**PYM homolog 1, exon junction complex-associated factor (Wibg), Rattus norvegicus**

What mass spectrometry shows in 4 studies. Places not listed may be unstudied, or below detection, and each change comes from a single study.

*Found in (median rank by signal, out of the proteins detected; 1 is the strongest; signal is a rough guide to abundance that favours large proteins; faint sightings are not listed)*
  R28 cells; no. 2200 of 4200 (1 study)
  cardiomyocytes; no. 3100 of 5500 (1 study)
  right atrium; no. 4000 of 5700 (1 study)
  neurointermediate lobe of pituitary; no. 5200 of 7800 (1 study)